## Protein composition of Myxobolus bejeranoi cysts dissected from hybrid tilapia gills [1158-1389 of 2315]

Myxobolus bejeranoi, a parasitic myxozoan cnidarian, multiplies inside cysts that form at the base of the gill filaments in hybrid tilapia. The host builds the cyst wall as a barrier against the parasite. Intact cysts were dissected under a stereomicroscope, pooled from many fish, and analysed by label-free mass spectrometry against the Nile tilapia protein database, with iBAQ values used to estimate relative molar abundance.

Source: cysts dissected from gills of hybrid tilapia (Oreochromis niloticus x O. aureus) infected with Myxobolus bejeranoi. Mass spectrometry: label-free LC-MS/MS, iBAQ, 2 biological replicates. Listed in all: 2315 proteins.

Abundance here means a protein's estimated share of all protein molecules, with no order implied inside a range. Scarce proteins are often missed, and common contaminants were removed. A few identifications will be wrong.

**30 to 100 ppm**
  acyl-CoA thioest (acot13)
  acyl-CoA synthetase (acss2)
  gamma-adducin (add3a)
  adenylosuccinate lya (adsl)
  adenosylhomocystein (AHCYL2)
  apoptosis inducing f (AIFM2)
  aminoacyl tRNA sy (aimp1a)
  aldehyde dehydrogen (aldh3b1)
  aldehyde dehydroge (aldh4a1)
  annexin A3a (anxa3a)
  AP-1 complex subun (ap2b1)
  APEX nuclease (mu (apex1)
  archain 1 (arcn1b)
  ADP-ribosylation fa (arl8a)
  argininosuccinate sy (ASS1)
  ATPase sarcoplasmi (ATP2A3)
  V-type proton ATPa (atp6v0d1)
  branched chain amin (bcat2)
  branched chain k (bckdha)
  bleomycin hydrolas (blmh)
  B_TRINITY_DN55374_c0_g1_i2_i1.p1
  B_TRINITY_DN55417_c0_g1_i1_i1.p1
  B_TRINITY_DN56086_c0_g1_i2_i1.p1
  B_TRINITY_DN56660_c0_g2_i1_i1.p1
  B_TRINITY_DN57238_c5_g9_i2_i1.p1
  B_TRINITY_DN58626_c0_g1_i1_i1.p1
  B_TRINITY_DN58737_c0_g8_i2_i1.p1
  B_TRINITY_DN58980_c0_g1_i1_i1.p1
  B_TRINITY_DN59561_c1_g1_i1_i1.p1
  B_TRINITY_DN60399_c0_g1_i4_i1.p1
  complement C1r subc (c1r)
  complement C3 (c3b.2)
  Oreochromis niloticus (c8b)
  calcium-binding p (cab39l1)
  calcium/calmodulin-d (camk2d1)
  cullin-associated (cand1)
  calpain 9 (capn9)
  caveolae-associat (cavin1b)
  caveolae-associate (cavin4b)
  chromobox 5 (cbx5)
  cytokine induced a (ciapin1)
  claudin i (cldni)
  N-acylneuraminate (cmasa)
  2,3-cyclic nucleoti (CNP)
  Oreochromis nilotic (col1a1)
  COP9 signalosome su (cops4)
  copine-3 (cpne3)
  tyrosine-protein kin (csk)
  casein kinase II (csnk2b)
  C-terminal-binding (ctbp1)
  cathepsin A (ctsa)
  cathepsin L1 (ctsla)
  C_TRINITY_DN118_c0_g1_i1_i1.p1
  C_TRINITY_DN18440_c0_g1_i1_i1.p1
  C_TRINITY_DN2308_c0_g1_i3_i1.p1
  C_TRINITY_DN3292_c0_g1_i1_i1.p1
  C_TRINITY_DN3355_c0_g1_i1_i1.p1
  C_TRINITY_DN713089_c0_g1_i1_i1.p1
  C_TRINITY_DN99974_c0_g2_i1_i1.p1
  dolichyl-diphospho (ddost)
  DEAD-box helicase (ddx3xa)
  2,4-dienoyl-CoA r (decr1)
  dihydrodiol dehydr (dhdh.2)
  dipeptidyl peptidas (dpp3)
  D_TRINITY_DN58947_c0_g1_i4_i1.p1
  D_TRINITY_DN886170_c0_g1_i2_i1.p1
  delta(3,5)-Delta(2, (ech1)
  enoyl-CoA delta isome (eci2)
  elongation factor (eftud2)
  EH domain-containing (ehd4)
  ENSONIP00000001096.2
  heme-binding protein soul5 (ENSONIP00000002094.2)
  THO complex subunit 4 (ENSONIP00000004137.1)
  alpha-2-antiplasmin (ENSONIP00000005221.1)
  filamin B (ENSONIP00000005484.2)
  ENSONIP00000006112.2
  alpha-2-macroglobulin (ENSONIP00000008384.2)
  nipsnap homolog 2 (ENSONIP00000010996.2)
  3-oxo-5-beta-steroid 4-dehydrogenase (ENSONIP00000012246.2)
  fetuin-B (ENSONIP00000013827.2)
  ENSONIP00000014428.2
  interferon-induced protein 44 (ENSONIP00000016044.2)
  NAD(P) transhydrogenase, mitochondria (ENSONIP00000016755.2)
  glutathione hydrolase 5 proenzyme (ENSONIP00000017429.1)
  glycolipid transfer protein (ENSONIP00000017576.1)
  ENSONIP00000021832.2
  L-rhamnose-binding lectin SML (ENSONIP00000023918.2)
  plectin b (ENSONIP00000027239.1)
  tetraspanin-5 (ENSONIP00000039798.1)
  ENSONIP00000040940.1
  ENSONIP00000041644.1
  ENSONIP00000041882.1
  calpain-2 catalytic subunit (ENSONIP00000043372.1)
  ENSONIP00000044358.1
  RNA-binding motif, single-stranded-in (ENSONIP00000045192.1)
  ENSONIP00000046303.1
  calcium/calmodulin-dependent protein (ENSONIP00000047730.1)
  ENSONIP00000048346.1
  ENSONIP00000049533.1
  thiosulfate:glutathione sulfurtransf (ENSONIP00000056701.1)
  caspase-3 (ENSONIP00000057340.1)
  protein tyrosine phosphatase receptor (ENSONIP00000061720.1)
  TRPM8 channel-associated factor homol (ENSONIP00000061806.1)
  TIA1 cytotoxic granule-associated RNA (ENSONIP00000064955.1)
  myosin heavy chain, fast skeletal mu (ENSONIP00000069154.1)
  ras-related protein Rab-1B (ENSONIP00000072355.1)
  ENSONIP00000074848.1
  endoplasmic retic (erap1b)
  endoplasmic retic (erp44)
  eukaryotic transla (etf1a)
  electron transfer (etfdh)
  fumarate hydratase (fh)
  farnesyltransferase, (fnta)
  alpha-L-fucosidase (fuca2)
  GTPase activating pro (g3bp1)
  glucosidase II alph (GANAB)
  tissue specific t (gfus.1)
  galactosidase alpha (gla)
  galactosidase beta 1 (glb1)
  glyoxalase domain (glod4)
  guanine nucleotide (GNG12)
  cell surface A33 a (gpa33a)
  glutathione S-tra (gstk1)
  heterogeneous nuc (hnrnpc)
  heterogeneous nuc (HNRNPH3)
  hydroxysteroid deh (hsdl2)
  isocitrate dehydrog (idh3a)
  interleukin enhanc (ilf2)
  inner membrane mitoch (immt)
  IMP (inosine 5 (impdh1b)
  isochorismatase do (isoc2)
  IST1 factor associa (ist1)
  Jupiter microtubul (jpt1b)
  KH domain cont (khdrbs1b)
  kinectin 1 (ktn1)
  LIM domain-binding prot (ldb3a)
  linkage group 15 C (leg1.2)
  lysozyme C (LYZ)
  N-acetylglucosamine ki (m1ap)
  mitogen-activat (map2k2a)
  mitogen-activated (MAPK14)
  MYC associated factor (MAX)
  microfibril-associated (MFAP4)
  malectin (mlec)
  linkage group 5 C12or (myg1)
  myozenin-2 (myoz2b)
  NADH:ubiquinone (ndufa9a)
  NADH:ubiquinone o (ndufb6)
  NADH:ubiquinone ox (ndufb9)
  NADH:ubiquinone o (ndufs4)
  nebulin (NEB)
  nitrilase family, m (nit2)
  non-POU domain con (nono)
  NOP56 ribonucleopro (nop56)
  cytosolic 5-nuc (nt5c1ba)
  nuclear distributi (nudc)
  oxoglutarate dehyd (OGDH)
  proliferation-ass (pa2g4a)
  poly(A) binding p (pabpn1)
  pterin-4-alpha-car (pcbd1)
  propionyl-CoA carb (pcca)
  propionyl-CoA carbo (pccb)
  programmed cell (pdcd10a)
  penta-EF-hand domai (pef1)
  prefoldin subunit (pfdn1)
  phosphofructokinase (PFKL)
  phosphofructokinas (PFKP)
  profilin 2 (pfn2a)
  PGAM family member (pgam5)
  phosphoglucomutase (pgm2)
  prohibitin-2 (phb2b)
  14 kDa phosphohisti (phpt1)
  peptidylprolyl cis/t (pin1)
  pirin (pir)
  phosphatidylinosi (PITPNB)
  1-phosphatidylinos (plcd1b)
  pleckstrin (plek)
  peptidyl-prolyl cis (ppifb)
  peptidylprolyl iso (ppih)
  proline and arginin (PRELP)
  proteoglycan 4 (prg4b)
  protein kinase, (prkar1ab)
  pre-mRNA processing (prpf39)
  phosphoribosyl pyr (prps1b)
  proteasome subunit (psmb13a)
  proteasome 20S subu (psmb6)
  proteasome subunit (psmb9a)
  proteasome 26S sub (psmc1a)
  proteasome 26S sub (psmc4)
  proteasome 26S s (psmd4a)
  proteasome 26S sub (psmd6)
  proteasome 26S sub (psmd7)
  proteasome assembl (psmg2)
  RNA binding motif p (rbmx)
  rho-related GTP-bin (rhoab)
  ribosomal protein (rpl5b)
  syndecan binding (sdcbp2)
  succinate dehydrog (sdha)
  selenophosphate s (sephs1)
  plasminogen act (serbp1a)
  serpin family (serpinc1)
  splicing factor pr (sfpq)
  sideroflexin 2 (sfxn2)
  S-phase kinase ass (skp1)
  solute carrier (slc25a11)
  smx5
  small nuclear ribo (snrpa)
  small nuclear ribonu (snrpb)
  signal peptidase (spcs2)
  spectrin, beta, ery (sptb)
  small RNA binding ex (ssb)
  signal sequence rec (ssr3)
  signal transduce (stat1a)
  STT3 oligosaccharyl (stt3a)
  succinate-CoA lig (sucla2)
  RNA-binding prote (taf15)
  transmembrane p24 (tmed7)
  translocase of ou (tomm22)
  cdc42-interacting (TRIP10)
  translin (tsn)
  tubulin alpha ch (TUBA4A)
  thioredoxin reduc (txnrd3)
  UDP-glucose glyco (uggt1)
  ubiquitin specific (usp5)
  ubiquitin specific (USP7)
  vacuolar protein (vps4b)
  vesicle trafficking (vta1)
  tyrosyl-tRNA synt (yars1)
  actin-related (zgc:101810)
  3-oxoacyl- (zgc:101858)
  digestive cys (zgc:103438)
  ES1 protein h (zgc:162944)